**Drosophila melanogaster CG7656-RA – CG7656, isoform A**

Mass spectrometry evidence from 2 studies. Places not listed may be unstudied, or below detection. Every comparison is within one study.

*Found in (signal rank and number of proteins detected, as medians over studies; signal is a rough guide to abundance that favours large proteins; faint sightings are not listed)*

S2R+ cells: #1900 of 4200 (1 study)
head: #3700 of 5300 (1 study)

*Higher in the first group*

Fl(2)d knockdown vs lacZ control knockdown — Drosophila S2R+ cells — 1.5x (n=4)